# Proteoglycan 4 (Prg4) in Rattus norvegicus

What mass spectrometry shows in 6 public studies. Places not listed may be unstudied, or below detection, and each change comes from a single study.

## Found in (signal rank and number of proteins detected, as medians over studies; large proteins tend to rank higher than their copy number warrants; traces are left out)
- NR8383 cells  #93 of 6000 (1 study)
- bronchoalveolar lavage fluid  #220 of 470 (1 study)
- cerebrospinal fluid  #440 of 990 (1 study)

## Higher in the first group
- angiotumoroid (tumor cells plus microvascular fragments) vs tumor cell spheroid [angiotumoroids of primary rat breast tumor cells co-cultured with adipose-derived microvascular fragments in low-attachment culture vs spheroids of primary rat breast tumor cells grown in low-attachment culture]: quantified only in Angiotumoroid (n=4)
- 3 h after oleic acid vs before treatment [lung tissue of rats]: 2.3-fold (n=3)
- 6 h after oleic acid vs before treatment [lung tissue of rats]: 2.4-fold (n=3)
- 24 h after oleic acid vs before treatment [lung tissue of rats]: 2.5-fold (n=3)
- iE-DAP (24 h) vs untreated [rat alveolar macrophage NR8383 cells]: 3.5-fold (n=4)

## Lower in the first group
- iE-DAP with CDX vs iE-DAP alone [rat alveolar macrophage NR8383 cells]: 1.7-fold (n=4)

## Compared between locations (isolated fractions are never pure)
- defect callus with scaffold vs contralateral bone, diabetic rats, 21 days [femoral bone tissue of rats]: 1.9-fold higher (n=4)